Mus musculus Zdhhc3, Palmitoyltransferase ZDHHC3 [Q8R173]

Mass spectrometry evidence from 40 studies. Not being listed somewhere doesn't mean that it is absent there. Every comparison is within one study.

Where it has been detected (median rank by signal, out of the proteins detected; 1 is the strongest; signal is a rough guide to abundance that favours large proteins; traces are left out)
• blood myeloid cells  #3400 of 6000 (1 study)
• CD4+ T cells  #3900 of 7100 (1 study)
• hepatoma cells  #4300 of 8600 (1 study)
• dorsal root ganglion  #4200 of 7900 (3 studies, 3100 to 4500)
• lung  #4000 of 6600 (1 study)
• IMG microglial cells  #4600 of 7800 (2 studies, 4100 to 5000)
• colon epithelial cells  #4200 of 6200 (2 studies, 3100 to 5300)
• cultured microglia  #4400 of 7000 (1 study)
• pancreatic cancer cells  #4500 of 7100 (1 study)
• cortical neurons  #4300 of 6500 (2 studies, 4100 to 4500)
• intestinal epithelial cells  #4600 of 7300 (1 study)
• spinal cord macrophages  #4900 of 8400 (1 study)
• Hepa 1-6 cells  #4800 of 7800 (1 study)
• CD8+ T cells  #4700 of 7100 (2 studies, 4200 to 5200)
• MIN6 cells  #5200 of 8300 (1 study)
• primary neurons  #5500 of 9200 (1 study)
• embryonic fibroblasts  #5500 of 8200 (3 studies, 4400 to 5600)
• pancreas  #5500 of 7900 (1 study)
• hippocampal neurons  #5500 of 8000 (1 study)

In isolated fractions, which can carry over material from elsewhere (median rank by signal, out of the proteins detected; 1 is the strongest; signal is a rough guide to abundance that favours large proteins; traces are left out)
• brain microvessels, microvascular fragments  #990 of 9100 (1 study)
• bone marrow, membranes  #2500 of 8500 (1 study)

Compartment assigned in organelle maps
• endoplasmic reticulum and golgi apparatus  E14TG2a cells

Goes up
• LPS and IL-4 (24 h) vs naive [CD19+ B cells sorted from lymph nodes of adult C57BL/6 mice]: 2.1-fold (n=3)
• anti-CD40 + IL-4 (40 h) vs naive [B cells purified from lymph nodes of adult C57BL/6 mice]: 1.7-fold (n=3)
• anti-IgM + anti-CD40 + IL-4 (40 h) vs naive [B cells purified from lymph nodes of adult C57BL/6 mice]: 1.7-fold (n=3)
• anti-IgM + IL-4 (40 h) vs naive [B cells purified from lymph nodes of adult C57BL/6 mice]: 1.6-fold (n=3)
• CD3/CD28 activation for 24 h vs non-stimulated, empty vector [primary CD4+ T cells from mice transduced with an empty vector]: 1.8-fold (n=4)
• CD3/CD28 activation for 48 h vs non-stimulated, empty vector [primary CD4+ T cells from mice transduced with an empty vector]: 2.5-fold (n=4)
• wild-type C. rodentium-attached cells (6 dpi) vs uninfected [EpCAM+ colonic epithelial cells sorted from distal colon of C57BL/6 mice]: 1.3-fold (n=3)
• CYLD-deficient vs wild-type, day 3 of reprogramming [mouse embryonic fibroblasts and early iPSC colonies during reprogramming with Yamanaka factors]: 1.7-fold (n=3)
• CYLD-deficient vs wild-type, day 4 of reprogramming [mouse embryonic fibroblasts and early iPSC colonies during reprogramming with Yamanaka factors]: 2.1-fold (n=3)
• Clpp knockout vs control, both with non-targeting siRNA [immortalized mouse embryonic fibroblasts]: quantified only in CLPP KO (n=3)
• wild-type Citrobacter rodentium infection vs uninfected [intestinal epithelial cells isolated from the colon of mice]: 1.4-fold (n=2)
• zygotene vs leptotene spermatocytes [sorted male germ cells from mouse testis]: 1.6-fold (n=3)

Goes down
• activated vs naive [primary B cells from mouse lymph nodes]: 1.7-fold (n=3)
• 14-week-old vs 4-week-old females [sciatic nerve of C57BL/6J mice]: 1.8-fold (n=3)
• early diplotene vs late pachytene spermatocytes [sorted male germ cells from mouse testis]: quantified only in Late pachytene (n=3)

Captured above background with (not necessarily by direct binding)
• APEX2-CDK3 proximity labeling vs control AAV [biotin-phenol proximity-labeled streptavidin pull-downs from AAV-infected primary mouse cortical neurons]: 5.5-fold (n=3)
• Advillin-Cre TurboID vs Cre-negative control, both given biotin water [streptavidin pull-downs from L3-L5 dorsal root ganglia of adult mice fed biotin water]: 4.9-fold (n=8)
• hydroxylamine-treated vs no-hydroxylamine control, LPS-stimulated cells [acyl-biotin exchange pull-downs from immortalized mouse bone marrow-derived macrophages]: quantified only in LPS HA+ (n=3)

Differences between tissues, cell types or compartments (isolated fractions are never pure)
• dorsal spinal cord vs dorsal root ganglia [Mus musculus]: 2.1-fold lower (n=6)